Cavia porcellus Prenylcys_lyase domain-containing protein (PCYOX1L)

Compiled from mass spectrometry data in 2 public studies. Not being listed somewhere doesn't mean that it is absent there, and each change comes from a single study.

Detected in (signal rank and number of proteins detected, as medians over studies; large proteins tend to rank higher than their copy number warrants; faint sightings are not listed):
retina	no. 1400 of 6600 (1 study)
sclera	no. 3500 of 6100 (1 study)
choroid	no. 3700 of 6700 (1 study)

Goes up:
aortic constriction plus isoproterenol heart failure vs sham control, in left ventricle free wall of guinea pig hearts: 1.6× (n=4)